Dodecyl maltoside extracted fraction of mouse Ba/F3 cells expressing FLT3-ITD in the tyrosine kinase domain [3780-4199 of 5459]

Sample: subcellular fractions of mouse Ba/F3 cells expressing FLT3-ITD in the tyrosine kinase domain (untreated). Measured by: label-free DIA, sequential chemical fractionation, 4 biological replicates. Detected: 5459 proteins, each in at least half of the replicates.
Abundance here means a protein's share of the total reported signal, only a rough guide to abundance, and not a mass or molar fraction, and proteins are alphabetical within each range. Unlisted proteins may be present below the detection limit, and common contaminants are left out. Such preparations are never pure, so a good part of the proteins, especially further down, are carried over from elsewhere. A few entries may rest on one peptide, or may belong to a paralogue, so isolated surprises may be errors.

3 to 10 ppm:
Symbol,Annotated in
1110059E24Rik,
1600014C10Rik,
2310061I04Rik,
Aasdhppt,cytoplasm and cytosol
Abcc10,cell membrane and basolateral cell membrane
Abcg1,endoplasmic reticulum and Golgi
Abhd5,cytoplasm and lipid droplet
Adprhl2,
Adsl,
Agfg1,nucleus and cytoplasmic vesicle
Akap8,nucleus and nucleolus
Akt1,cytoplasm and nucleus
Alg13,endoplasmic reticulum
Anapc5,nucleus and cytoplasm
Ap1g2,Golgi and cytoplasmic vesicle membrane
Ap1s2,Golgi and cytoplasmic vesicle membrane
Apopt1,
Appl2,early endosome membrane and nucleus
Arglu1,nucleus and chromosome
Arv1,endoplasmic reticulum
Atp8b4,
B4galt7,Golgi
Babam2,cytoplasm and nucleus
Bace1,cell membrane and Golgi
Banp,nucleus and cytoplasm
Bbx,nucleus
Bin3,cytoplasm and cytoskeleton
Bmpr2,cell membrane
Bod1l,chromosome
Borcs6,lysosome
Brcc3,nucleus and cytoplasm
Brox,nucleus
Bsdc1,
Cacfd1,cell membrane and vesicle
Casp7,cytoplasm and cytosol
Casp8,cytoplasm and nucleus
Cav2,nucleus and cytoplasm
Cbll1,nucleus and nucleoplasm
Ccdc136,cytoplasmic vesicle and secretory vesicle
Ccnk,nucleus
Ccz1,lysosome
Cd3eap,
Cd72,membrane
Cdc73,nucleus
Cdcp2,membrane
Cdk6,cytoplasm and nucleus
Cdk8,nucleus
Cep85,cytoplasm and cytoskeleton
Cfap20,nucleus and cytoplasm
Cgrrf1,nucleus and endoplasmic reticulum
Chaf1b,nucleus and cytoplasm
Chst11,Golgi
Clasp1,cytoplasm and cytoskeleton
Clcn6,late endosome membrane
Clns1a,cytoplasm and cytosol
Clstn1,postsynaptic cell membrane and endoplasmic reticulum
Cmc4,mitochondrion
Cmtm6,cell membrane and early endosome membrane
Cnot11,cytoplasm and nucleus
Cnot6l,cytoplasm and nucleus
Coa6,mitochondrion
Cog7,Golgi
Cog8,Golgi
Commd4,cytoplasm and nucleus
Commd5,nucleus and cytoplasm
Commd8,cytoplasm and nucleus
Cops5,cytoplasm and cytosol
Creb1,nucleus
Crot,peroxisome
Crtap,secreted and extracellular space
Cse1l,cytoplasm and nucleus
Csnk1a1,cytoplasm and cytoskeleton
Csnk1d,cytoplasm and nucleus
Csnk1g3,cytoplasm
Ctbp2,nucleus and synapse
Cul4b,cytoplasm and nucleus
Cxxc1,nucleus
Cyp4f13,
Dcaf7,cytoplasm and nucleus
Dcp1a,cytoplasm and p-body
Ddt,cytoplasm
Ddx23,
Ddx41,nucleus and cytoplasm
Ddx50,nucleus and nucleolus
Ddx51,nucleus and nucleolus
Ddx54,nucleus and nucleolus
Dennd4c,cytoplasmic vesicle membrane and cell membrane
Dhx16,
Dhx29,cytoplasm
Dhx33,nucleus and nucleolus
Dhx37,
Dimt1,nucleus and nucleoplasm
Dlg5,cell junction and cell membrane
Dmac2,mitochondrion
Dnajc25,membrane
Dnajc9,nucleus and cytoplasm
Dnttip2,nucleus and nucleolus
Dscr3,
Dsp,cell junction and desmosome
Dst,cytoplasm and cytoskeleton
Ebag9,Golgi
Eef1e1,cytoplasm and nucleus
Ehmt2,nucleus and chromosome
Eif2ak2,cytoplasm and nucleus
Eif2b3,
Eif4a2,
Eif5,cytoplasm
Elp1,cytoplasm and nucleus
Elp3,cytoplasm and nucleus
Exoc5,cytoplasm and midbody
Exosc10,cytoplasm and nucleus
Exosc2,cytoplasm and nucleus
Exosc6,cytoplasm and nucleus
Exosc7,nucleus and nucleolus
Fastkd1,mitochondrion
Fat3,membrane
Fcho1,membrane and clathrin-coated pit
Fem1b,cytoplasm and nucleus
Fgl2,secreted
Flcn,lysosome and cytoplasm
Flii,nucleus and cytoplasm
Fndc3b,membrane
Gabarap,cytoplasmic vesicle and autophagosome membrane
Gapvd1,membrane and endosome
Gdi1,cytoplasm and Golgi
Gfi1b,nucleus
Gm3336,
Gng5,cell membrane
Golga3,cytoplasm and Golgi
Gpat3,endoplasmic reticulum
Gphn,postsynaptic cell membrane and cell membrane
Gpsm3,cytoplasm
Gse1,
Gtf3c4,nucleus
Gxylt1,membrane
Gzmc,cytolytic granule
H2-DMa,late endosome membrane and lysosome
Hacl1,peroxisome
Hdac2,nucleus and cytoplasm
Hdac5,nucleus and cytoplasm
Heatr5b,cytoplasm and perinuclear region
Hgh1,
Hint3,cytoplasm and nucleus
Hook3,cytoplasm and cytoskeleton
Hspa14,cytoplasm and cytosol
Htatsf1,nucleus and chromosome
Hyal2,cell membrane
Idua,lysosome
Ikbip,endoplasmic reticulum
Il4r,cell membrane and secreted
Inpp5b,cytoplasm and cytosol
Ints5,nucleus and cytoplasm
Ints7,nucleus and chromosome
Ipo9,cytoplasm and nucleus
Itpripl1,cell membrane
Jak2,endomembrane system and cytoplasm
Jmjd1c,nucleus
Jmy,nucleus and cytoplasmic vesicle
Kcnq5,cell membrane
Kif11,cytoplasm and cytoskeleton
Kif15,cytoplasm and cytoskeleton
Kif2a,cytoplasm and cytoskeleton
Kifc3,cytoplasm and cytoskeleton
Klc1,cell projection and growth cone
Kpna4,cytoplasm and nucleus
Krr1,nucleus and nucleolus
Larp7,nucleus and nucleoplasm
Lchn,
Leprotl1,membrane
Lilrb3,
Limd1,cytoplasm and nucleus
Limd2,cytoplasm and nucleus
Lipt1,mitochondrion
Lmna,nucleus and nucleoplasm
Lpxn,cytoplasm and cell junction
Lrp6,cell membrane and endoplasmic reticulum
Lrrc8b,cell membrane and endoplasmic reticulum
Lrrk1,cytoplasm and cell membrane
Ltn1,cytoplasm and cytosol
Lxn,cytoplasm
Lyrm1,
Lyz1,secreted
Lyz2,secreted
Manbal,membrane
Map3k7,cytoplasm and cell membrane
Map4,cytoplasm and cytoskeleton
Mapk14,cytoplasm and nucleus
Mark2,cell membrane and lateral cell membrane
Mcoln1,late endosome membrane and lysosome
Me1,cytoplasm
Mecom,nucleus and cytoplasm
Metap2,cytoplasm
Mettl26,
Mfsd13a,cell membrane
Mfsd14b,membrane
Mfsd3,membrane
Mib1,cytoplasm and cytoskeleton
Micall2,cell membrane and cell junction
Mindy1,
Mlf2,cytoplasm and nucleus
Mon2,early endosome membrane
Morc2a,nucleus and cytoplasm
Mpv17l2,membrane and mitochondrion
Mrgbp,nucleus
Msl1,nucleus and nucleoplasm
Msto1,mitochondrion and cytoplasm
Mt1,
Mta3,nucleus and cytoplasm
Mtmr6,cytoplasm and endoplasmic reticulum
Myct1,nucleus
Naa50,cytoplasm and nucleus
Nampt,nucleus and cytoplasm
Napepld,Golgi and early endosome membrane
Ncapd2,nucleus and cytoplasm
Ncf2,cytoplasm
Ncf4,cytoplasm and cytosol
Ncor1,nucleus
Nedd4l,cytoplasm and Golgi
Nenf,secreted and extracellular space
Nfkb2,nucleus and cytoplasm
Nfya,nucleus
Nhlrc2,cytoplasm and cytosol
Nipa2,cell membrane and early endosome
Noc4l,nucleus and nucleolus
Nol12,nucleus and nucleolus
Nop10,nucleus and nucleolus
Nsa2,nucleus and nucleolus
Ntng2,cell membrane
Nubp2,nucleus and cytoplasm
Nudt7,peroxisome
Numb,cell membrane and endosome membrane
Nup107,nucleus and nuclear pore complex
Nup133,nucleus and nuclear pore complex
Nup58,nucleus and nuclear pore complex
Nus1,endoplasmic reticulum
Nxpe3,
Oga,cytoplasm and nucleus
Oma1,mitochondrion
Optn,cytoplasm and perinuclear region
Orc4,nucleus
Ostm1,lysosome
Otud4,cytoplasm and nucleus
P3h1,endoplasmic reticulum and secreted
Pacsin2,cytoplasm and cytoskeleton
Pafah2,cytoplasm and membrane
Parvg,cell junction and focal adhesion
Pbk,
Pcm1,cytoplasm and cytoskeleton
Pdlim5,postsynaptic density and presynapse
Pds5b,nucleus
Pear1,cell membrane and cell projection
Pex12,peroxisome
Pex2,peroxisome
Pfdn4,
Pfdn6,
Pgm2,cytoplasm and cytosol
Phkb,cell membrane
Pigp,membrane
Pin1,nucleus and cytoplasm
Pitpnm1,cytoplasm and Golgi
Pkp4,cell junction and desmosome
Plekhb2,recycling endosome membrane
Plpp2,membrane and cell membrane
Pmf1,nucleus and chromosome
Pnpla2,lipid droplet and cell membrane
Polr2h,nucleus and nucleolus
Polr2i,nucleus and nucleolus
Pomt2,endoplasmic reticulum
Pop1,
Ppil4,nucleus
Ppme1,
Ppp2cb,cytoplasm and nucleus
Ppp2r5c,nucleus and chromosome
Ppp2r5d,
Ppp2r5e,cytoplasm
Prc1,nucleus and cytoplasm
Prkcd,cytoplasm and perinuclear region
Prpf38b,nucleus
Psme3,nucleus and cytoplasm
Ptk2b,cytoplasm and perinuclear region
Ptpn12,cytoplasm and cell junction
Pygb,
Qtrt2,cytoplasm and mitochondrion
Rabgef1,cytoplasm and early endosome
Racgap1,nucleus and cytoplasm
Rad21,nucleus and chromosome
Rad50,nucleus and chromosome
Ralgapa1,cytoplasm and nucleus
Rbbp6,nucleus and nucleolus
Rbm19,nucleus and nucleolus
Rbm26,
Rbm27,cytoplasm and nucleus
Rbm47,nucleus and cytoplasm
Rbm7,nucleus and nucleoplasm
Rbms1,nucleus
Rbpms2,cytoplasm and nucleus
Rcc1,nucleus and chromosome
Rhag,membrane
Rnf11,early endosome and recycling endosome
Rnft1,early endosome membrane
Rnmt,nucleus
Rnpep,secreted
Rpap3,
Rpp30,nucleus and nucleolus
Rprd2,
Rps6ka1,nucleus and cytoplasm
Saal1,nucleus
Sbds,cytoplasm and nucleus
Sbf1,cytoplasm and perinuclear region
Sbk2,
Scaf8,nucleus
Scrn3,
Scyl1,cytoplasm and cytoskeleton
Scyl2,cytoplasmic vesicle and clathrin-coated vesicle
Selenos,endoplasmic reticulum and cytoplasm
Sep-01,
Sft2d2,membrane
Sgms1,Golgi
Sh3glb1,cytoplasm and Golgi
Sipa1,nucleus and cytoplasm
Slc16a6,basolateral cell membrane
Slc22a15,cell membrane
Slc22a18,
Slc25a14,mitochondrion
Slc25a29,mitochondrion
Slc25a38,mitochondrion
Slc27a1,cell membrane and mitochondrion
Slc38a9,lysosome and late endosome membrane
Slc41a1,cell membrane and basolateral cell membrane
Slc41a3,mitochondrion
Slc7a7,basolateral cell membrane
Smarcc2,nucleus
Smarcd1,nucleus
Smarce1,nucleus
Sms,
Snip1,nucleus
Snx33,cytoplasm and cytosol
Spred1,cell membrane and membrane
Srd5a3,endoplasmic reticulum
Sssca1,
St6gal1,Golgi and secreted
Stmn2,cytoplasm and perinuclear region
Stx11,membrane and Golgi
Stxbp4,cytoplasm
Sugp1,nucleus
Supt5h,nucleus
Syap1,cytoplasm and perinuclear region
Synrg,cytoplasm and cytosol
Syt4,cytoplasmic vesicle and secretory vesicle
Taf6l,nucleus
Tarbp1,
Tbc1d17,cytoplasmic vesicle and autophagosome
Tbcd,cell junction and tight junction
Tcea1,nucleus
Tcerg1,nucleus
Tcf25,nucleus and cytoplasm
Terf2ip,nucleus and cytoplasm
Tex10,nucleus and nucleolus
Thoc2,nucleus and cytoplasm
Thoc3,nucleus
Tia1,nucleus and cytoplasm
Tk2,mitochondrion
Tldc1,
Tm2d3,membrane
Tmem209,membrane and nucleus
Tmem40,membrane
Tmem42,membrane
Tmem50a,membrane
Tmem62,membrane
Tmem63b,cell membrane and endoplasmic reticulum
Tmem65,cell membrane and mitochondrion
Tnfsf9,membrane
Toe1,nucleus and nucleolus
Tom1l1,Golgi and endosome membrane
Tomt,cytoplasm and endoplasmic reticulum
Top2b,nucleus and nucleolus
Top3b,
Tox4,nucleus and chromosome
Tpm2,cytoplasm and cytoskeleton
Tpx2,nucleus and cytoplasm
Tram2,membrane
Trim32,cytoplasm
Trmt1,mitochondrion and nucleus
Tsg101,cytoplasm and early endosome membrane
Tssc4,nucleus and cytoplasm
Ttc17,cytoplasm and cell membrane
Ttc37,
Ttll12,cytoplasm and midbody
Tubgcp2,cytoplasm and cytoskeleton
Twf2,cytoplasm and cytoskeleton
Txndc17,cytoplasm
Tyms,nucleus and cytoplasm
Tysnd1,peroxisome
Uba2,cytoplasm and nucleus
Ube2a,late endosome and lysosome
Unc13d,cytoplasm and membrane
Unc93b1,endoplasmic reticulum and endosome
Urod,cytoplasm and cytosol
Utp20,nucleus and nucleolus
Uxt,cytoplasm and nucleus
Virma,nucleus and nucleoplasm
Vps41,endosome membrane and late endosome membrane
Vps8,
Vta1,cytoplasm and endosome membrane
Wapl,nucleus and chromosome
Wbp2,cytoplasm and nucleus
Wdr12,nucleus and nucleolus
Wdr36,
Wdr7,
Wipf1,cytoplasmic vesicle and cytoplasm
Xpo7,cytoplasm and nucleus
Xpot,nucleus and cytoplasm
Xrcc5,nucleus and nucleolus
Xrcc6,nucleus and chromosome
Ythdc1,nucleus
Zbtb17,nucleus
Zcrb1,nucleus and nucleoplasm
Zdhhc18,Golgi
Znf830,nucleus and chromosome
Znrf2,endosome membrane and lysosome